Title: YfdX protein (GDI1046), Gluconacetobacter diazotrophicus

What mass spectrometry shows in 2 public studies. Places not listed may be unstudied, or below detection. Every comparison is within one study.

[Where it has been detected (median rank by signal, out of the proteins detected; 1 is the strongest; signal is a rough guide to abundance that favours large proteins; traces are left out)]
cultured cells  rank 110 of 690 (1 study)

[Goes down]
Gluconacetobacter diazotrophicus PAL5 cells grown to exponential phase | 2.5 mM CoCl2 vs untreated | 2.3x (n=3)
Gluconacetobacter diazotrophicus PAL5 cell cultures | 3.5 mM zinc chloride (12 h) vs untreated | 2x (n=3)